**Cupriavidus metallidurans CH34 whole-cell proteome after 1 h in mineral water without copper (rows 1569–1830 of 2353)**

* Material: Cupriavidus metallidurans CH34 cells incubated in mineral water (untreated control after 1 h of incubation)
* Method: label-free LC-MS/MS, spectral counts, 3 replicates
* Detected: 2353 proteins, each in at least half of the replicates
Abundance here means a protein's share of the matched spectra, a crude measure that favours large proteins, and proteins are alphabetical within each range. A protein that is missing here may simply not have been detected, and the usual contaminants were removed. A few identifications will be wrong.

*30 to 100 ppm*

| Symbol | Protein name |
| --- | --- |
| abmA | 2-aminobenzoyl-CoA monooxygenase/reductase |
| acpP | Acyl carrier protein |
| addA | DNA helicase |
| addB | ATP-dependent nuclease, subunit B |
| apaH | Bis(5'-nucleosyl)-tetraphosphatase, symmetrical |
| arnC | Undecaprenyl-phosphate 4-deoxy-4-formamido-L-arabinose transferase ((Ara4FN transferase)(Glycosyl transferase, family 2)) |
| aspH | Aspartyl/Asparaginyl beta-hydroxylase |
| boxB | Benzoyl-CoA oxygenase component B |
| btuC | Vitamin B12 transporter subunit: membrane component of ABC superfamily(BtuC) |
| btuF | Vitamin B12 transporter subunit: periplasmic-binding component of ABC superfamily Cobalamin-binding protein (BtuF) |
| cheB1 | Protein-glutamate methylesterase/protein-glutamine glutaminase 1 |
| cheD | Methyl-accepting chemotaxis sensory transducer |
| cheY | Response regulator receiver domain protein |
| cnrT | CnrT, Cation Diffusion Facilitator, involved in Co(II), Ni(II) resistance |
| cobO | Cobalamin adenosyltransferase |
| cstA | Starvation-induced protein involved in peptide utilization during carbon starvation |
| cysH | 5'-adenylylsulfate reductase |
| czcR | Transcriptional activator protein CzcR |
| darP | Dual-action ribosomal maturation protein DarP |
| dctB | Histidine kinase |
| dehH1 | Haloacetate dehalogenase H-1 |
| dmpC | 2-hydroxymuconic semialdehyde dehydrogenase (HMSD)(Protein belongs to CMGI-2) |
| dnaG | DNA primase |
| dnaQ | DNA polymerase III subunit epsilon |
| exbB1 | Biopolymer transport exbB protein MotA/TolQ/ExbB proton channel |
| exbD2 | Biopolymer transport protein |
| fdhB | Formate dehydrogenase iron-sulfur subunit |
| folA | Dihydrofolate reductase |
| ftsI | Peptidoglycan D,D-transpeptidase FtsI |
| garD | Galactarate dehydratase |
| glnL | Histidine kinase |
| glpK | Glycerol kinase |
| glpR | DNA-binding transcriptional repressor |
| gltK | Glutamate and aspartate transporter subunit membrane component of ABC superfamily |
| gntR | GntR-like protein |
| gpmB | Phosphoglycerate mutase 2 protein |
| gst1 | Glutathione S-transferase |
| guaD | Guanine deaminase |
| hemF | Oxygen-dependent coproporphyrinogen-III oxidase |
| hldC | D-glycero-beta-D-manno-heptose 1-phosphate adenylyltransferase |
| hoxM | HoxM protein involved in processing of HyaA and HyaB proteins Hydrolase Nickel Metalloprotease (Belongs to CMGI-2)Protease Absolutely required for hydrogenase activity |
| htpX | Protease HtpX homolog |
| hutF | Formiminoglutamate deiminase |
| hutG | N-Formylglutamate amidohydrolase |
| ihfB | Integration host factor subunit beta |
| kdgD | Probable 5-dehydro-4-deoxyglucarate dehydratase |
| livF11 | Leucine/isoleucine/valine transporter subunit, ATP-binding component of ABC superfamily |
| livF7 | Leucine/isoleucine/valine transporter subunit, ATP-binding component of ABC superfamily |
| livM5 | ABC-type transporter, permease component |
| llpE | Esterase/lipase/thioesterase |
| lpxH | UDP-2,3-diacylglucosamine hydrolase |
| mdtA | Multidrug efflux system, subunit A |
| merR | Mercuric resistance operon regulatory protein |
| metW | Methionine biosynthesis protein MetW |
| mnmA | tRNA-specific 2-thiouridylase MnmA |
| mobA | Molybdenum cofactor guanylyltransferase |
| moeB | Molybdopterin synthase sulfurylase |
| msrA | Peptide methionine sulfoxide reductase MsrA |
| msrB | Peptide methionine sulfoxide reductase MsrB |
| nnrD | Bifunctional NAD(P)H-hydrate repair enzyme |
| nth | Endonuclease III |
| nuoA | NADH-quinone oxidoreductase subunit A |
| nuoH | NADH-quinone oxidoreductase subunit H |
| nuoM | NADH:ubiquinone oxidoreductase, membrane subunit M |
| pehR | Polygalacturonase histidine response regulator |
| phaC3 | Poly-beta-hydroxybutyrate (PHB) polymerase / polyhydroxyalkanoic acid (PHA) synthase |
| phhB | Putative pterin-4-alpha-carbinolamine dehydratase |
| phnM | Metal-dependent hydrolase involved in phosphonate metabolism |
| pilP | Type IV pilus assembly protein PilP |
| pilZ | Type IV fimbrial biogenesis protein PilZ |
| priA | Primosomal protein N' |
| recG | ATP-dependent DNA helicase RecG |
| recJ | Single-stranded-DNA-specific exonuclease RecJ |
| relA | (P)ppGpp synthetase I/GTP pyrophosphokinase |
| ribF | Riboflavin biosynthesis protein |
| rlmE | Ribosomal RNA large subunit methyltransferase E |
| Rmet_0068 | Predicted integral membrane protein |
| Rmet_0082 | Transcriptional regulator, IclR-family |
| Rmet_0086 | Putative sulfurtransferase (Rhodanese-like protein) |
| Rmet_0092 | Signal transduction histidine kinase containing a CHASE3 sensory domain |
| Rmet_0119 | tRNA_edit domain-containing protein |
| Rmet_0147 | Peptidase family M48 |
| Rmet_0167 | 4HBT domain-containing protein |
| Rmet_0227 | Putative ferredoxin (Modular protein) |
| Rmet_0244 | Phosphotransferase system, fructose-specific component IIA |
| Rmet_0284 | Putative methyltransferase |
| Rmet_0296 | Peptidase S16, lon-like protein |
| Rmet_0358 | NTP_transf_3 domain-containing protein |
| Rmet_0490 | SnoaL-like domain-containing protein |
| Rmet_0511 | Cation/multidrug efflux system outer membrane porin |
| Rmet_0547 | Putative membrane protein |
| Rmet_0587 | Excisionase/Xis, DNA-binding protein |
| Rmet_0603 | Putative integral membrane sensor protein |
| Rmet_0663 | TPM_phosphatase domain-containing protein |
| Rmet_0683 | Smr protein/MutS2 C-terminal |
| Rmet_0698 | Putative hemolysin-related protein |
| Rmet_0702 | Activator of Hsp90 ATPase homologue 1/2-like C-terminal domain-containing protein |
| Rmet_0706 | DUF1854 domain-containing protein |
| Rmet_0756 | Glycosyltransferase involved in cell wall biogenesis |
| Rmet_0796 | ABC-type transporter, permease component inner membrane subunit |
| Rmet_0800 | Putative substrate-binding region of ABC-type glycine betaine transport system: QATfamily |
| Rmet_0807 | Aldolase class 2 protein |
| Rmet_0810 | NADH pyrophosphatase I of the Nudix family of hydrolases |
| Rmet_0821 | Phenazine biosynthesis PhzC/PhzF protein |
| Rmet_0849 | Rick_17kDa_Anti domain-containing protein |
| Rmet_0881 | 2-oxo-4-hydroxy-4-carboxy-5-ureidoimidazoline decarboxylase |
| Rmet_0947 | Putative acyl dehydratase with a MaoC-like domain |
| Rmet_0969 | Transcriptional regulator, LysR-family |
| Rmet_0978 | UPF0246 protein Rmet_0978 |
| Rmet_0993 | YhdP central domain-containing protein |
| Rmet_0997 | Lipoprotein |
| Rmet_1006 | Phospholipase A1 |
| Rmet_1054 | DUF1330 domain-containing protein |
| Rmet_1066 | Zn-dependent membrane-bound protease, M50 family |
| Rmet_1067 | Class I SAM-dependent methyltransferase |
| Rmet_1151 | Thioesterase superfamily |
| Rmet_1167 | Transcriptional regulator, MerR family |
| Rmet_1185 | Transcriptional regulator, LysR family |
| Rmet_1208 | Uncharacterized protein |
| Rmet_1222 | Enoyl-CoA hydratase/isomerase |
| Rmet_1306 | 2-hydroxymuconic semialdehyde hydrolase (HMSH)-alpha/beta hydrolase superfamily (Belongs to CMGI-2) |
| Rmet_1599 | Cytochrome c, class I |
| Rmet_1699 | Response regulator, LuxR-family |
| Rmet_1707 | PPK2 domain-containing protein |
| Rmet_1709 | AI-2E family transporter |
| Rmet_1744 | Putative Acyl-CoA synthetase (AMP-forming)/AMP-acid ligase II |
| Rmet_1760 | Alpha/beta hydrolase fold |
| Rmet_1795 | Transcriptional regulator, LysR-family |
| Rmet_1836 | 3-oxo-tetronate kinase |
| Rmet_1847 | Glutathione S-transferase |
| Rmet_1871 | Putative transcription regulator (MarR family) |
| Rmet_1872 | Cellulose synthesis regulatory protein |
| Rmet_1874 | TRAP-type transporter, periplasmic component / DctP analogue |
| Rmet_1881 | Acyl-CoA thioesterase |
| Rmet_1905 | Transcriptional regulator, LacI-family |
| Rmet_1924 | Short-chain dehydrogenase/reductase SDR |
| Rmet_1968 | Xcc1710-like domain-containing protein |
| Rmet_2068 | YNCE-like beta-propeller domain-containing protein |
| Rmet_2071 | Probable Fe(2+)-trafficking protein |
| Rmet_2104 | Ancillary SecYEG translocon subunit |
| Rmet_2207 | Methyltransferase-like protein |
| Rmet_2242 | Uncharacterized protein |
| Rmet_2339 | DUF6602 domain-containing protein |
| Rmet_2445 | DNA recombination protein RmuC-like protein |
| Rmet_2628 | Transmembrane protein |
| Rmet_2644 | DUF72 domain-containing protein |
| Rmet_2669 | Uncharacterized protein |
| Rmet_2670 | Methyltransferase |
| Rmet_2692 | Alpha-methylacyl-CoA racemase |
| Rmet_2727 | Putative glycosyl transferase, group 1 |
| Rmet_2742 | Putative pre-16S rRNA nuclease |
| Rmet_2752 | Tripartite ATP-independent C4-dicarboxylate transport system, DctQ subunit (Small permease component) |
| Rmet_2801 | Peptidase M48, Ste24p zinc metalloprotease with chaperone function |
| Rmet_2983 | Ribosomal RNA small subunit methyltransferase E |
| Rmet_3042 | WYL domain-containing protein |
| Rmet_3078 | PKHD-type hydroxylase Rmet_3078 |
| Rmet_3081 | Oxidoreductase (2,5-didehydrogluconate reductase) |
| Rmet_3182 | CYTH domain-containing protein |
| Rmet_3186 | ABC-type transporter, ATPase component |
| Rmet_3211 | Uncharacterized protein |
| Rmet_3320 | Putative short chain dehydrogenase/reductase |
| Rmet_3424 | Cytochrome c551/c552 h16_A3570 |
| Rmet_3443 | N-carbamoyl-L-amino-acid amidohydrolase |
| Rmet_3445 | Transcriptional regulator, GntR-family |
| Rmet_3446 | Transcriptional regulator, LysR-family |
| Rmet_3471 | Uncharacterized protein |
| Rmet_3511 | ABC-type transporter, ATPase and permease components |
| Rmet_3537 | Putative histone-lysine N-methyltransferase |
| Rmet_3639 | Transcriptional regulator, IclR family |
| Rmet_3640 | Transcriptional regulator, LysR family |
| Rmet_3673 | Transcriptional regulator, PadR-like family |
| Rmet_3783 | Putative transcriptional regulator, TetR family |
| Rmet_3975 | Branched-chain amino acid ABC transporter substrate-binding protein |
| Rmet_4003 | Putative aspartate racemase |
| Rmet_4132 | Dihydrolipoamide acetyltransferase component of pyruvate dehydrogenase complex |
| Rmet_4165 | Lipoprotein vacJ |
| Rmet_4201 | Aminotransferase, PLP-dependent |
| Rmet_4345 | Uncharacterized protein |
| Rmet_4352 | NTP_transf_9 domain-containing protein |
| Rmet_4383 | Lipid A biosynthesis acyltransferase |
| Rmet_4389 | 3-oxoacyl-(Acyl-carrier-protein) synthase II |
| Rmet_4394 | Transcriptional regulator, IclR family |
| Rmet_4439 | N-acyl-D-amino-acid deacylase |
| Rmet_4516 | Two component transcriptional regulator, LuxR family |
| Rmet_4527 | Spermine synthase |
| Rmet_4572 | Putative GTP cyclohydrolase II |
| Rmet_4638 | Putative Glycosyl hydrolase, BNR repeat protein |
| Rmet_4679 | YCII domain-containing protein |
| Rmet_4688 | Uncharacterized protein |
| Rmet_4738 | Putative mannose-6-phosphate isomerase (With a Cupin 2, conserved barrel) |
| Rmet_4746 | AMP-dependent synthetase and ligase (Putative o-succinylbenzoate--CoA synthetase) |
| Rmet_4753 | Uncharacterized protein |
| Rmet_4765 | Putative inner membrane protein |
| Rmet_4804 | NAD-dependent epimerase/dehydratase |
| Rmet_4847 | Putative transporter, YidE/YbjL duplication |
| Rmet_4869 | Transcriptional regulator, LysR family |
| Rmet_4906 | Putative dioxygenase/Glyoxalase, bleomycin resistance protein |
| Rmet_4935 | Putative H-NS histon-like DNA-binding protein |
| Rmet_4936 | Uncharacterized protein |
| Rmet_4965 | Two component transcriptional regulator, LuxR family, DNA binding response regulator |
| Rmet_5011 | Pyridine nucleotide-disulfide oxidoreductase |
| Rmet_5012 | Cupin_2 domain-containing protein |
| Rmet_5087 | Microcystinase C |
| Rmet_5127 | Putative sigma-54-dependent transcriptional regulator, HTH Fis-type family |
| Rmet_5240 | Class I SAM-dependent methyltransferase |
| Rmet_5336 | Adenosine specific kinase |
| Rmet_5352 | Uncharacterized protein |
| Rmet_5355 | DUF2950 domain-containing protein |
| Rmet_5360 | Putative transcriptional regulator, LysR family |
| Rmet_5392 | Two component transcriptional regulator, winged helix family ygiX |
| Rmet_5433 | Short-chain alcohol dehydrogenase/3-hydroxy-2-methylbutyryl-CoA dehydrogenase |
| Rmet_5438 | AMP-dependent synthetase and ligase |
| Rmet_5558 | Histone-like DNA-binding protein |
| Rmet_5596 | Putative outer membrane lytic transglycosylase MltA-interacting MipA |
| Rmet_5614 | CDP-diacylglycerol phosphatidylhydrolase |
| Rmet_5664 | DUF3761 domain-containing protein |
| Rmet_5667 | Cardiolipin synthase N-terminal domain-containing protein |
| Rmet_5690 | Putative Bacterial lipoprotein |
| Rmet_5693 | Pyrrolo-quinoline quinone repeat domain-containing protein |
| Rmet_5752 | Uncharacterized protein |
| Rmet_5777 | Cupin_2 domain-containing protein |
| Rmet_5883 | Putative oxidoreductase |
| Rmet_5884 | GCN5-related N-acetyltransferase |
| Rmet_5895 | L-carnitine dehydratase/bile acid-inducible protein F |
| Rmet_5911 | Peptidase M16-like protein, possible Zn-dependent |
| Rmet_5912 | Transcriptional regulator Ada / DNA-3-methyladenine glycosylase II / DNA-O6-methylguanine--protein-cysteine S-methyltransferase |
| Rmet_5928 | Putative membrane carboxypeptidase (Penicillin-binding) transmembrane protein |
| Rmet_6035 | Nucleotidyl transferase AbiEii/AbiGii toxin family protein |
| Rmet_6081 | Uncharacterized protein |
| Rmet_6318 | Uncharacterized protein |
| Rmet_6326 | SIR2_2 domain-containing protein |
| rpmD | Large ribosomal subunit protein uL30 |
| rpoR | RNA polymerase sigma R factor (ECF) |
| rpsU2 | Small ribosomal subunit protein bS21B |
| rseA | Anti-sigma factor, negative regulator of sigma24 activity |
| rsgA | Small ribosomal subunit biogenesis GTPase RsgA |
| rsmA | Ribosomal RNA small subunit methyltransferase A |
| rsuA | Pseudouridine synthase |
| sbcC | Exonuclease dsDNA SbcC, ATP-dependent, C subunit |
| scpA | Chromosome segregation and condensation protein ScpA |
| silC | SilC, OMP component, silver resistance, three components proton antiporter efflux system |
| soxF | Probable sulfide dehydrogenase flavocytochrome c oxidoreductase protein |
| sqhC | Squalene-hopene cyclase |
| tag | 3-methyl-adenine DNA glycosylase I, constitutive |
| tas | Putative oxidoreductase, NADP(H)-dependent aldo-keto reductase |
| thiG | Thiazole synthase |
| tniA | Transposase (Tn6048) |
| trmJ | tRNA (cytidine/uridine-2'-O-)-methyltransferase TrmJ |
| uup | ATP-binding protein Uup |
| uvrC | UvrABC system protein C |
| xthA1 | Exodeoxyribonuclease III |
| ybdG | MscS-like transporter with mechanosensitive ion channel |
| yciA | Putative thioesterase Protein |
| yeiE | Putative DNA-binding transcriptional regulator |
| yejE | Permease component of ABC superfamily transporter |
| yfgD | Arsenate reductase |
| yflS | Anion transporter |
| yheS | Putative fused transporter subunits of ABC superfamily: ATP-binding components |
| yqjG | S-transferase |
| zapA | Cell division protein zapA |
| zniR | Transcriptional regulator two component heavy metal regulatory response ZniR |
| zntA | ZntA, P-type ATPase involved in Zn(II), Cd(II), Tl(I) and Pb(II) resistance |